Oryza sativa USP (UDP-sugar pyrophosphorylase)

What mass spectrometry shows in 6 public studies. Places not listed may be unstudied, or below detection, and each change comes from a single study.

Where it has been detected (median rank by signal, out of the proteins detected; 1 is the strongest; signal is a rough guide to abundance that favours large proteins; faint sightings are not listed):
• shoot (Oryza sativa with Rhizoctonia solani): #1300 of 4300 (1 study)
• seedling: #1500 of 4200 (1 study)
• shoot: #1600 of 4300 (1 study)
• leaf: #2200 of 6800 (4 studies, 1400 to 2800)
• leaf (Oryza sativa with Magnaporthe oryzae): #1600 of 2300 (1 study)
• seed: #3500 of 6000 (1 study)

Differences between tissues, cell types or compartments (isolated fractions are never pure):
• seed vs leaf, in Oryza sativa: 2.2-fold lower (n=3)